== Protein abundance in human SK-OV-3 ovarian cancer cells [1-440 of 4842] ==

SK-OV-3 is a human ovarian cancer cell line. Whole-cell lysates were digested in gel and analysed by mass spectrometry. The lysates came from SILAC-labelled cells, with PRMT1 knockdown and control cells mixed in equal amounts. PRMT1 is the main enzyme that places asymmetric dimethyl marks on arginine residues of proteins, histone H4 included.

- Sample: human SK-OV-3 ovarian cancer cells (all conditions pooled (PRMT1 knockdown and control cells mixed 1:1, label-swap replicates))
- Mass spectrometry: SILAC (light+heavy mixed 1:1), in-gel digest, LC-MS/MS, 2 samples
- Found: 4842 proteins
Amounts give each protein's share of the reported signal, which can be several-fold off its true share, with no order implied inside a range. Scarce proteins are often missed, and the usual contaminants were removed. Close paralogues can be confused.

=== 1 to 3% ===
Gene	Protein
ACTG1	Actin, cytoplasmic 2
ENO1	Alpha-enolase
FLNA	Filamin-A
MYH9	Myosin-9
PKM	Pyruvate kinase PKM
PLEC	Plectin
VIM	Vimentin

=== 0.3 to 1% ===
Symbol	Protein
ACTN4	Alpha-actinin-4
AHNAK	Neuroblast differentiation-associated protein AHNAK
ALDOA	Fructose-bisphosphate aldolase A
ANXA1	Annexin A1
ANXA2	Annexin A2
ANXA5	Annexin A5
ATP5F1B	ATP synthase F(1) complex subunit beta, mitochondrial
CLTC	Clathrin heavy chain 1
DYNC1H1	Cytoplasmic dynein 1 heavy chain 1
EEF1A1/EEF1A1P5	Elongation factor 1-alpha 1
EEF2	Elongation factor 2
EZR	Ezrin
FASN	Fatty acid synthase
GAPDH	Glyceraldehyde-3-phosphate dehydrogenase
H2AC14/H2AC12/H2AJ/…	Histone H2A type 1-J
H2BC4	Histone H2B type 1-C/E/F/G/I
H3C1/H3-4/H3-5	Histone H3.1
H4C1	Histone H4
HNRNPA2B1	Heterogeneous nuclear ribonucleoproteins A2/B1
HNRNPM	Heterogeneous nuclear ribonucleoprotein M
HSP90AA1	Heat shock protein HSP 90-alpha
HSP90AB1	Heat shock protein HSP 90-beta
HSP90B1	Endoplasmin
HSPA1B/HSPA1A	Heat shock 70 kDa protein 1B
HSPA5	Endoplasmic reticulum chaperone BiP
HSPA8	Heat shock cognate 71 kDa protein
HSPD1	60 kDa heat shock protein, mitochondrial
KRT19	Keratin, type I cytoskeletal 19
KRT8	Keratin, type II cytoskeletal 8
LDHA	L-lactate dehydrogenase A chain
LMNA	Prelamin-A/C
MSN	Moesin
PFN1	Profilin-1
PGK1	Phosphoglycerate kinase 1
PRDX1	Peroxiredoxin-1
PRKDC	DNA-dependent protein kinase catalytic subunit
SPTAN1	Spectrin alpha chain, non-erythrocytic 1
SPTBN1	Spectrin beta chain, non-erythrocytic 1
TKT	Transketolase
TLN1	Talin-1
TUBA1B	Tubulin alpha-1B chain
TUBB4B	Tubulin beta-4B chain
VCL	Vinculin
VCP	Transitional endoplasmic reticulum ATPase
YWHAE	14-3-3 protein epsilon
YWHAZ	14-3-3 protein zeta/delta

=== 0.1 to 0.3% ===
Gene name	Protein
ACLY	ATP-citrate synthase
ACTN1	Alpha-actinin-1
AHCY	Adenosylhomocysteinase
AHNAK2	Protein AHNAK2
AKR1C3	Aldo-keto reductase family 1 member C3
ANXA4	Annexin A4
ARHGDIA	Rho GDP-dissociation inhibitor 1
ATP5F1A	ATP synthase F(1) complex subunit alpha, mitochondrial
CALR	Calreticulin
CAND1	Cullin-associated NEDD8-dissociated protein 1
CAP1	Adenylyl cyclase-associated protein 1
CAV1	Caveolin-1
CAVIN1	Caveolae-associated protein 1
CBR1	Carbonyl reductase [NADPH] 1
CCT2	T-complex protein 1 subunit beta
CCT3	T-complex protein 1 subunit gamma
CCT4	T-complex protein 1 subunit delta
CCT5	T-complex protein 1 subunit epsilon
CCT8	T-complex protein 1 subunit theta
CFL1	Cofilin-1
CKAP4	Cytoskeleton-associated protein 4
CLIC1	Chloride intracellular channel protein 1
COPA	Coatomer subunit alpha
CTSD	Cathepsin D
DDX39B	Spliceosome RNA helicase DDX39B
DDX3X/DDX3Y	ATP-dependent RNA helicase DDX3X
DDX5	Probable ATP-dependent RNA helicase DDX5
DHRS2	Dehydrogenase/reductase SDR family member 2, mitochondrial
DHX9	ATP-dependent RNA helicase A
DNM1L	Dynamin-1-like protein
EEF1D	Elongation factor 1-delta
EEF1G	Elongation factor 1-gamma
EIF3A	Eukaryotic translation initiation factor 3 subunit A
EIF4A1	Eukaryotic initiation factor 4A-I
ERBB2	Receptor tyrosine-protein kinase erbB-2
FLNB	Filamin-B
FSCN1	Fascin
G6PD	Glucose-6-phosphate 1-dehydrogenase
GANAB	Neutral alpha-glucosidase AB
GCN1	Stalled ribosome sensor GCN1
GDI2	Rab GDP dissociation inhibitor beta
GPI	Glucose-6-phosphate isomerase
GSTP1	Glutathione S-transferase P
HADHA	Trifunctional enzyme subunit alpha, mitochondrial
HMGB1/HMGB1P1	High mobility group protein B1
HNRNPA1/HNRNPA1L2	Heterogeneous nuclear ribonucleoprotein A1
HNRNPA3	Heterogeneous nuclear ribonucleoprotein A3
HNRNPC	Heterogeneous nuclear ribonucleoproteins C1/C2
HNRNPD	Heterogeneous nuclear ribonucleoprotein D0
HNRNPH1	Heterogeneous nuclear ribonucleoprotein H
HNRNPK	Heterogeneous nuclear ribonucleoprotein K
HNRNPU	Heterogeneous nuclear ribonucleoprotein U
HSPA9	Stress-70 protein, mitochondrial
HSPB1	Heat shock protein beta-1
HSPE1	10 kDa heat shock protein, mitochondrial
HYOU1	Hypoxia up-regulated protein 1
ILF3	Interleukin enhancer-binding factor 3
IQGAP1	Ras GTPase-activating-like protein IQGAP1
KPNB1	Importin subunit beta-1
KTN1	Kinectin
LDHB	L-lactate dehydrogenase B chain
LGALS1	Galectin-1
LMNB1	Lamin-B1
LMNB2	Lamin-B2
LRPPRC	Leucine-rich PPR motif-containing protein, mitochondrial
MDH2	Malate dehydrogenase, mitochondrial
MVP	Major vault protein
NCL	Nucleolin
NME2/NME2P1	Nucleoside diphosphate kinase B
NONO	Non-POU domain-containing octamer-binding protein
NPM1	Nucleophosmin
P4HB	Protein disulfide-isomerase
PABPC1	Polyadenylate-binding protein 1
PARK7	Parkinson disease protein 7
PDIA3	Protein disulfide-isomerase A3
PDXK	Pyridoxal kinase
PFKP	ATP-dependent 6-phosphofructokinase, platelet type
PGAM1	Phosphoglycerate mutase 1
PGD	6-phosphogluconate dehydrogenase, decarboxylating
PPIA	Peptidyl-prolyl cis-trans isomerase A
PPIB	Peptidyl-prolyl cis-trans isomerase B
PPP2R1A	Serine/threonine-protein phosphatase 2A 65 kDa regulatory subunit A alpha isoform
PRDX6	Peroxiredoxin-6
PSMD2	26S proteasome non-ATPase regulatory subunit 2
PSMD3	26S proteasome non-ATPase regulatory subunit 3
PTBP1	Polypyrimidine tract-binding protein 1
PYGB	Glycogen phosphorylase, brain form
RAB11B	Ras-related protein Rab-11B
RAB1A	Ras-related protein Rab-1A
RAN	GTP-binding nuclear protein Ran
RPL13	Large ribosomal subunit protein eL13
RPL3	Large ribosomal subunit protein uL3
RPLP0/RPLP0P6	Large ribosomal subunit protein uL10
RPN1	Dolichyl-diphosphooligosaccharide--protein glycosyltransferase subunit 1
RPS18	Small ribosomal subunit protein uS13
RPS19	Small ribosomal subunit protein eS19
RPS27A/UBB/UBC	Ubiquitin-ribosomal protein eS31 fusion protein
RPS3	Small ribosomal subunit protein uS3
RPS3A	Small ribosomal subunit protein eS1
RPS4X	Small ribosomal subunit protein eS4, X isoform
RPS9	Small ribosomal subunit protein uS4
RPSA	Small ribosomal subunit protein uS2
RRBP1	Ribosome-binding protein 1
S100A4	Protein S100-A4
S100A6	Protein S100-A6
SERPINH1	Serpin H1
SFN	14-3-3 protein sigma
SFPQ	Splicing factor, proline- and glutamine-rich
SLC25A5	ADP/ATP translocase 2
SLC3A2	Amino acid transporter heavy chain SLC3A2
STIP1	Stress-induced-phosphoprotein 1
TAGLN2	Transgelin-2
TALDO1	Transaldolase
TCP1	T-complex protein 1 subunit alpha
TPI1	Triosephosphate isomerase
TPM4	Tropomyosin alpha-4 chain
TUBB	Tubulin beta chain
TUFM	Elongation factor Tu, mitochondrial
UBA1	Ubiquitin-like modifier-activating enzyme 1
UGDH	UDP-glucose 6-dehydrogenase
VDAC1	Non-selective voltage-gated ion channel VDAC1
XRCC5	X-ray repair cross-complementing protein 5
XRCC6	X-ray repair cross-complementing protein 6
YWHAB	14-3-3 protein beta/alpha

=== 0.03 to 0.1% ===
Gene	Protein
AARS1	Alanine--tRNA ligase, cytoplasmic
ACACA	Acetyl-CoA carboxylase 1
ACADVL	Very long-chain specific acyl-CoA dehydrogenase, mitochondrial
ACTR2	Actin-related protein 2
ACTR3	Actin-related protein 3
ADH5	Alcohol dehydrogenase class-3
AKR1B1	Aldo-keto reductase family 1 member B1
ALDH18A1	Delta-1-pyrroline-5-carboxylate synthase
ALDH7A1	Alpha-aminoadipic semialdehyde dehydrogenase
ALDOC	Fructose-bisphosphate aldolase C
ANXA6	Annexin A6
ANXA7	Annexin A7
AP2B1	AP-2 complex subunit beta
ARF3/ARF1	ADP-ribosylation factor 3
ARF4	ADP-ribosylation factor 4
ARHGAP1	Rho GTPase-activating protein 1
ARPC2	Actin-related protein 2/3 complex subunit 2
ARPC4	Actin-related protein 2/3 complex subunit 4
ATIC	Bifunctional purine biosynthesis protein ATIC
ATP1A1	Sodium/potassium-transporting ATPase subunit alpha-1
ATP2A2	Sarcoplasmic/endoplasmic reticulum calcium ATPase 2
ATP5F1C	ATP synthase F(1) complex subunit gamma, mitochondrial
ATP5PB	ATP synthase peripheral stalk subunit b, mitochondrial
ATP5PO	ATP synthase peripheral stalk subunit OSCP, mitochondrial
BCAP31	B-cell receptor-associated protein 31
BZW1	eIF5-mimic protein 2
CAD	Multifunctional protein CAD
CALM3/CALM2/CALM1	Calmodulin-3
CANX	Calnexin
CAPG	Macrophage-capping protein
CCAR2	Cell cycle and apoptosis regulator protein 2
CCT6A	T-complex protein 1 subunit zeta
CCT7	T-complex protein 1 subunit eta
CD44	CD44 antigen
CKB	Creatine kinase B-type
COPB1	Coatomer subunit beta
COPB2	Coatomer subunit beta'
COPG1	Coatomer subunit gamma-1
CORO1C	Coronin-1C
CS	Citrate synthase, mitochondrial
CSE1L	Exportin-2
CTTN	Src substrate cortactin
CYB5R3	NADH-cytochrome b5 reductase 3
CYFIP1	Cytoplasmic FMR1-interacting protein 1
DARS1	Aspartate--tRNA ligase, cytoplasmic
DDB1	DNA damage-binding protein 1
DDX17	Probable ATP-dependent RNA helicase DDX17
DHX15	ATP-dependent RNA helicase DHX15
DNM2	Dynamin-2
DPYSL2	Dihydropyrimidinase-related protein 2
DPYSL3	Dihydropyrimidinase-related protein 3
DSP	Desmoplakin
ECHS1	Enoyl-CoA hydratase, mitochondrial
EIF2S1	Eukaryotic translation initiation factor 2 subunit 1
EIF2S3/EIF2S3B	Eukaryotic translation initiation factor 2 subunit 3
EIF3C/EIF3CL	Eukaryotic translation initiation factor 3 subunit C
EIF4A3	Eukaryotic initiation factor 4A-III
EIF4G1	Eukaryotic translation initiation factor 4 gamma 1
EIF4H	Eukaryotic translation initiation factor 4H
EIF5A/EIF5A2	Eukaryotic translation initiation factor 5A-1
ELAVL1	ELAV-like protein 1
EPB41L2	Band 4.1-like protein 2
EPHX1	Epoxide hydrolase 1
EPRS1	Bifunctional glutamate/proline--tRNA ligase
ERP29	Endoplasmic reticulum resident protein 29
ESYT1	Extended synaptotagmin-1
ETFA	Electron transfer flavoprotein subunit alpha, mitochondrial
FABP5	Fatty acid-binding protein 5
FH	Fumarate hydratase, mitochondrial
G3BP1	Ras GTPase-activating protein-binding protein 1
GLO1	Lactoylglutathione lyase
GLS	Glutaminase kidney isoform, mitochondrial
GLUD1/GLUD2	Glutamate dehydrogenase 1, mitochondrial
GNAI2	Guanine nucleotide-binding protein G(i) subunit alpha-2
GNB1	Guanine nucleotide-binding protein G(I)/G(S)/G(T) subunit beta-1
GNG12	Guanine nucleotide-binding protein G(I)/G(S)/G(O) subunit gamma-12
GOT2	Aspartate aminotransferase, mitochondrial
GSN	Gelsolin
GSR	Glutathione reductase, mitochondrial
GSTO1	Glutathione S-transferase omega-1
H1-2	Histone H1.2
H2AX	Histone H2AX
HADHB	Trifunctional enzyme subunit beta, mitochondrial
HDLBP	Vigilin
HK1	Hexokinase-1
HLA-A	HLA class I histocompatibility antigen, A alpha chain
HMGCS1	Hydroxymethylglutaryl-CoA synthase, cytoplasmic
HNRNPA0	Heterogeneous nuclear ribonucleoprotein A0
HNRNPF	Heterogeneous nuclear ribonucleoprotein F
HNRNPH3	Heterogeneous nuclear ribonucleoprotein H3
HNRNPL	Heterogeneous nuclear ribonucleoprotein L
HSD17B10	3-hydroxyacyl-CoA dehydrogenase type-2
HSD17B4	Peroxisomal multifunctional enzyme type 2
HSPA4	Heat shock 70 kDa protein 4
HSPA6/HSPA7	Heat shock 70 kDa protein 6
HSPH1	Heat shock protein 105 kDa
HUWE1	E3 ubiquitin-protein ligase HUWE1
IARS1	Isoleucine--tRNA ligase, cytoplasmic
IDH1	Isocitrate dehydrogenase [NADP] cytoplasmic
ILF2	Interleukin enhancer-binding factor 2
IMMT	MICOS complex subunit MIC60
IPO5	Importin-5
ITGA3	Integrin alpha-3
ITGB1	Integrin beta-1
KARS1	Lysine--tRNA ligase
KHSRP	Far upstream element-binding protein 2
KIF5B	Kinesin-1 heavy chain
KRT18	Keratin, type I cytoskeletal 18
KRT7	Keratin, type II cytoskeletal 7
LASP1	LIM and SH3 domain protein 1
LGALS3	Galectin-3
LRRC59	Leucine-rich repeat-containing protein 59
MAP1B	Microtubule-associated protein 1B
MAP4	Microtubule-associated protein 4
MAPK1	Mitogen-activated protein kinase 1
MATR3	Matrin-3
MDH1	Malate dehydrogenase, cytoplasmic
MTHFD1	C-1-tetrahydrofolate synthase, cytoplasmic
MYDGF	Myeloid-derived growth factor
MYL6	Myosin light polypeptide 6
MYOF	Myoferlin
NIBAN2	Protein Niban 2
NNMT	Nicotinamide N-methyltransferase
NPEPPS	Puromycin-sensitive aminopeptidase
NQO1	NAD(P)H dehydrogenase [quinone] 1
NUDC	Nuclear migration protein nudC
NUMA1	Nuclear mitotic apparatus protein 1
OLA1	Obg-like ATPase 1
PA2G4	Proliferation-associated protein 2G4
PAICS	Bifunctional phosphoribosylaminoimidazole carboxylase/phosphoribosylaminoimidazole succinocarboxamide synthetase
PCBP1	Poly(rC)-binding protein 1
PCBP2	Poly(rC)-binding protein 2
PCNA	Proliferating cell nuclear antigen
PDCD6IP	Programmed cell death 6-interacting protein
PDIA4	Protein disulfide-isomerase A4
PDIA6	Protein disulfide-isomerase A6
PEBP1	Phosphatidylethanolamine-binding protein 1
PFKL	ATP-dependent 6-phosphofructokinase, liver type
PGM1	Phosphoglucomutase-1
PHB2	Prohibitin-2
PLIN3	Perilipin-3
PLOD1	Procollagen-lysine,2-oxoglutarate 5-dioxygenase 1
PLS3	Plastin-3
PNP	Purine nucleoside phosphorylase
PRDX2	Peroxiredoxin-2
PRDX3	Thioredoxin-dependent peroxide reductase, mitochondrial
PRDX4	Peroxiredoxin-4
PRDX5	Peroxiredoxin-5, mitochondrial
PRKCSH	Glucosidase 2 subunit beta
PRPF8	Pre-mRNA-processing-splicing factor 8
PSMA1	Proteasome subunit alpha type-1
PSMA3	Proteasome subunit alpha type-3
PSMA5	Proteasome subunit alpha type-5
PSMA6	Proteasome subunit alpha type-6
PSMA7	Proteasome subunit alpha type-7
PSMB1	Proteasome subunit beta type-1
PSMB5	Proteasome subunit beta type-5
PSMB6	Proteasome subunit beta type-6
PSMC1	26S proteasome regulatory subunit 4
PSMC2	26S proteasome regulatory subunit 7
PSMC4	26S proteasome regulatory subunit 6B
PSMC5	26S proteasome regulatory subunit 8
PSMC6	26S proteasome regulatory subunit 10B
PSMD1	26S proteasome non-ATPase regulatory subunit 1
PSMD11	26S proteasome non-ATPase regulatory subunit 11
PSMD12	26S proteasome non-ATPase regulatory subunit 12
PSMD6	26S proteasome non-ATPase regulatory subunit 6
QPRT	Nicotinate-nucleotide pyrophosphorylase [carboxylating]
RAB10	Ras-related protein Rab-10
RAB14	Ras-related protein Rab-14
RAB2A	Ras-related protein Rab-2A
RAB5C	Ras-related protein Rab-5C
RAB6A	Ras-related protein Rab-6A
RAB7A	Ras-related protein Rab-7a
RACK1	Small ribosomal subunit protein RACK1
RALY	RNA-binding protein Raly
RAP1B/RAP1BL/RAP1A	Ras-related protein Rap-1b
RARS1	Arginine--tRNA ligase, cytoplasmic
RBMX	RNA-binding motif protein, X chromosome
RDX	Radixin
REEP5	Receptor expression-enhancing protein 5
RHOA	Transforming protein RhoA
RPL10/RPL10L	Large ribosomal subunit protein uL16
RPL10A	Large ribosomal subunit protein uL1
RPL11	Large ribosomal subunit protein uL5
RPL12	Large ribosomal subunit protein uL11
RPL13A	Large ribosomal subunit protein uL13
RPL15	Large ribosomal subunit protein eL15
RPL19	Large ribosomal subunit protein eL19
RPL23	Large ribosomal subunit protein uL14
RPL23A	Large ribosomal subunit protein uL23
RPL26	Large ribosomal subunit protein uL24
RPL31	Large ribosomal subunit protein eL31
RPL32	Large ribosomal subunit protein eL32
RPL35A	Large ribosomal subunit protein eL33
RPL4	Large ribosomal subunit protein uL4
RPL5	Large ribosomal subunit protein uL18
RPL6	Large ribosomal subunit protein eL6
RPL7	Large ribosomal subunit protein uL30
RPL7A	Large ribosomal subunit protein eL8
RPL8	Large ribosomal subunit protein uL2
RPN2	Dolichyl-diphosphooligosaccharide--protein glycosyltransferase subunit 2
RPS10	Small ribosomal subunit protein eS10
RPS11	Small ribosomal subunit protein uS17
RPS12	Small ribosomal subunit protein eS12
RPS13	Small ribosomal subunit protein uS15
RPS14	Small ribosomal subunit protein uS11
RPS15	Small ribosomal subunit protein uS19
RPS15A	Small ribosomal subunit protein uS8
RPS16	Small ribosomal subunit protein uS9
RPS17	Small ribosomal subunit protein eS17
RPS2	Small ribosomal subunit protein uS5
RPS20	Small ribosomal subunit protein uS10
RPS23	Small ribosomal subunit protein uS12
RPS25	Small ribosomal subunit protein eS25
RPS26/RPS26P11	Small ribosomal subunit protein eS26
RPS5	Small ribosomal subunit protein uS7
RPS7	Small ribosomal subunit protein eS7
RPS8	Small ribosomal subunit protein eS8
RTCB	RNA-splicing ligase RtcB homolog
RTN4	Reticulon-4
RUVBL2	RuvB-like 2
S100A11	Protein S100-A11
S100A2	Protein S100-A2
SEC22B	Vesicle-trafficking protein SEC22b
SEC31A	Protein transport protein Sec31A
SEPTIN2	Septin-2
SEPTIN9	Septin-9
SERBP1	SERPINE1 mRNA-binding protein 1
SF3B1	Splicing factor 3B subunit 1
SF3B3	Splicing factor 3B subunit 3
SHMT2	Serine hydroxymethyltransferase, mitochondrial
SLC25A1	Tricarboxylate transport protein, mitochondrial
SLC25A3	Solute carrier family 25 member 3
SND1	Staphylococcal nuclease domain-containing protein 1
SNRNP200	U5 small nuclear ribonucleoprotein 200 kDa helicase
SRP14	Signal recognition particle 14 kDa protein
SSB	Lupus La protein
ST13/ST13P5/ST13P4	Hsc70-interacting protein
STMN1	Stathmin
SYNCRIP	Heterogeneous nuclear ribonucleoprotein Q
TARS1	Threonine--tRNA ligase 1, cytoplasmic
TMED10	Transmembrane emp24 domain-containing protein 10
TPR	Nucleoprotein TPR
TPT1	Translationally-controlled tumor protein
TRIM28	Transcription intermediary factor 1-beta
TUBB3	Tubulin beta-3 chain
TXNRD1	Thioredoxin reductase 1, cytoplasmic
UBE2N/UBE2NL	Ubiquitin-conjugating enzyme E2 N
UBE2V1	Ubiquitin-conjugating enzyme E2 variant 1
UBR4	E3 ubiquitin-protein ligase UBR4
UPF1	Regulator of nonsense transcripts 1
VAPA	Vesicle-associated membrane protein-associated protein A
VARS1	Valine--tRNA ligase
VDAC2	Non-selective voltage-gated ion channel VDAC2
VDAC3	Non-selective voltage-gated ion channel VDAC3
VPS35	Vacuolar protein sorting-associated protein 35
WARS1	Tryptophan--tRNA ligase, cytoplasmic
WDR1	WD repeat-containing protein 1
XPO1	Exportin-1
YWHAG	14-3-3 protein gamma
YWHAH	14-3-3 protein eta
YWHAQ	14-3-3 protein theta

Cytoskeletal proteins dominate the top of the list: vimentin, filamin-A, plectin, actin and non-muscle myosin-9. Glycolytic enzymes and chaperones sit close behind, as expected for a proliferating cancer line. Keratins 8 and 19 point to the line's epithelial origin, and the high vimentin level suggests a mesenchymal-like character.